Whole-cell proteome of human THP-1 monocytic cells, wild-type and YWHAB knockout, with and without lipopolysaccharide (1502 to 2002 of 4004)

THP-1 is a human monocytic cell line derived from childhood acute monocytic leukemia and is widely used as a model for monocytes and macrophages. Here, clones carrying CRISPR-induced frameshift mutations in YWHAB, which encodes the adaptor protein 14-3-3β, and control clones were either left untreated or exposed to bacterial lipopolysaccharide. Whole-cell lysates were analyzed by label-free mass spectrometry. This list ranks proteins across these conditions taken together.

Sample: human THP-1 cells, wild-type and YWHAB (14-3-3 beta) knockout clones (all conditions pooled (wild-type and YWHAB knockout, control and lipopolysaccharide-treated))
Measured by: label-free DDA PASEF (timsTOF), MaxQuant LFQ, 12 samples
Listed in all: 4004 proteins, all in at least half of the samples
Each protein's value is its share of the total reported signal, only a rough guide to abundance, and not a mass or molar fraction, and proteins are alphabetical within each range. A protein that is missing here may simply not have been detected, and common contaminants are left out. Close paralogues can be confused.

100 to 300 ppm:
ABCF2
ADPGK
ALOX5AP
ANKHD1
ANPEP
APMAP
ARHGAP15
ARHGAP45
ARID1B
ASF1A
ATP6V1H
BDH1
BIN2
BLVRA
CALU
CASP1
CBFB
CCNB1
CHAMP1
CHERP
CHMP4B
CHORDC1
CIRBP
CLASP2
CRTAP
CSRP1
CUL3
CWC27
DDAH2
DDX23
DIABLO
DNAAF5
DNM1L
DPY30
EBP
EIF1AX/EIF1AY
ELF1
ERLIN2
EXOSC10
EXOSC4
F11R
FBXO30
FDFT1
FOXK1
GALK1
GAMT
GATAD2A
GIGYF2
GLUL
GLYR1
GNAS
GON7
GRWD1
GSTK1
GTF3C5
GTPBP1
HIBADH
HSPBP1
IFIH1
IPO4
IST1
KCNAB2
KIF5B
KYNU
LARP1
LGALS8
LPCAT2
LUC7L3
MAP3K4
MAP4
MAPK1
MCCC2
MICOS13
MORF4L1
MPST
MRPL11
MRPL19
MRPL46
MRPS17
MSH2
MTX1
MYCBP2
MYG1
NAA10
NAE1
NCAPG
NDUFA10
NDUFA6
NDUFS2
NIF3L1
NKRF
NRAS
NUDT5
NUMA1
NUP133
OAT
OSTC
PDHA1
PDS5A
PDXDC1
PELP1
PGRMC2
PM20D2
PMPCA
PNPT1
POLD2
POLR2H
POLR2M
POU2F1/POU2F2
PPCS
PPIE
PPIL1
PPIL3
PPIL4
PPP1R7
PPP1R8
PPP1R9B
PRKCB
PRPF3
PRPF31
PRPF38A
PRRC1
PSAT1
PSMD5
PSPC1
PTPN11
PUM3
PURA
QDPR
RAB27A
RAD23A
RASA3
RBM12
RBM25
RBM4
RO60
RP2
RPA2
RPS27L
RRS1
RTF1
RTRAF
SARS1
SATB1
SEC11A
SEC62
SEC63
SF3A2
SFXN3
SLC2A1
SMAP
SMARCA5
SMARCB1
SMCHD1
SNX1
SPAG9
STAU1
STOM
SUCLG2
SULT1A1/SULT1A2
SUN2
TBL1XR1
TCERG1
TDRD7
THOC3
THOC7
THUMPD1
TIMM8B
TM9SF4
TMEM109
TMX2
TOE1
TOMM34
TPD52
TRIM72
TRIP6
TRMT1L
TSPO
TSR1
TUBA4A
UBA5
UCK2
UQCRQ
USP10
USP39
UTP18
UTP4
WDR12
WDR36
XAGE1A
XPO7
YBX3
ZC3HAV1

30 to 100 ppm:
AARS2
ABI1
ACACA
ACBD3
ADAM10
ADD1
ADI1
ADISSP
AFG3L2
AGA
AHCTF1
AKAP8
ALCAM
ALG5
AP1G1
AP3D1
APBB1IP
AQR
ARF4
ARFGAP1
ATL3
ATP13A1
ATP6V1D
BCKDHA
BCKDHB
BCL2
BNIP1
BOP1
BRIX1
BST1
BYSL
CAMK2D
CAPN2
CBX1
CCAR1
CD81
CDC20
CDK5
CDK6
CELF1
CERT1
CFD
CHAF1B
CHID1
CIAO1
CKAP2
CKB
CKS1B
CLEC11A
CLPX
CNOT1
CNOT9
COA3
COA4
COA6
COASY
COPG2
COPS2
COPS5
COPS6
COPS7B
CPSF2
CPSF7
CPVL
CST3
CTBP1
CTNNBL1
CUX1
CWC15
CYB5B
CYFIP1
DACH1
DARS2
DCTN4
DDX19B
DDX50
DDX56
DEF6
DERPC
DGKZ
DHPS
DIAPH2
DIDO1
DIP2B
DNAJA3
DOCK8
DYNC1LI1
EEA1
EHD1
EIF2B3
EIF4E2
ERBIN
ETHE1
EXOSC1
FAHD1
FAR1
FERMT3
FKBP2
FLII
FOCAD
GAR1
GCDH
GCLM
GEMIN5
GFPT1
GLMN
GMFB
GNAI3
GNPDA1
GORASP2
GRK2
GTF2B
HGS
HINT2
HMOX2
HNRNPLL
HOMER3
HSDL2
HSPA1L
HSPA4L
IFT25
IK
ILK
IMP3
IRAK4
IRF8
IRS2
ITGA4
IVD
KIF15
KIF2C
KPNA6
KRR1
KTN1
LEO1
LETM1
LIG1
LIMD2
LRPAP1
LYRM7
MACF1
MAD2L1
MAP2K2
MAPKAP1
MAPKAPK3
MAPRE2
MDC1
MED1
MIA3
MIX23
MMAB
MOB1B/MOB1A
MPO
MRC2
MRPL1
MRPL10
MRPL39
MRPL4
MRPL43
MRPL44
MRPL45
MRPS22
MRPS30
MSTO1
MYO18A
MYO6
NCKAP1L
NDUFA11
NDUFA12
NDUFB6
NDUFS7
NFKB1
NIP7
NLN
NOB1
NOP16
NPLOC4
NPM3
NT5C2
NTPCR
NUDCD2
NUDT2
NUFIP2
NUP205
NUP43
NUP88
OGT
OPA1
OSGEP
OSTF1
OXCT1
OXSR1
PAF1
PAK1IP1
PAM16
PCCA
PDCD11
PDS5B
PEPD
PES1
PGM3
PIGS
PIK3AP1
PIN4
PKN1
PLAA
PLOD3
PLPBP
PMVK
POGZ
POLD1
PPAT
PPME1
PPP1R14B
PPP3CA
PRCP
PRKAR1A
PRPF4
PRPS2
PRSS12
PSMB10
PSMG1
PTPN7
PUS1
PXK
RAB18
RAB5A
RABL6
RAD21
RANBP2
RB1
RBM17
RBM22
RCL1
RFC4
RNF114
RPF2
RPL26L1
RPL3L
RRP1
RRP12
RRP15
RRP9
RSRC2
RTCA
RTN4
SAFB2
SAMM50
SAR1A
SCAF8
SCPEP1
SEC61A1
SEH1L
SEPTIN8
SEPTIN9
SERF2
SH3KBP1
SIN3A
SMARCA4
SPCS3
SPTLC1
SRA1
SREK1
SRRM1
SRSF9
STX12
SUPT6H
SURF4
SYK
SYMPK
TAF15
TARS2
TBCE
TCOF1
TERF2IP
TFAM
TFCP2
TIMM50
TMA7
TMCO1
TMED7
TNFAIP8
TOR1AIP2
TP53RK
TRAF2
TRIR
TST
TUBG1/TUBG2
TUBGCP3
TXLNA
TYMS
UAP1L1
UBA6
UBAC1
UBE2G2
UBXN7
UFL1
UNC13D
UROD
VPS13C
VPS16
VPS25
VRK1
XAB2
XPNPEP1
XPOT
XRCC4
ZEB2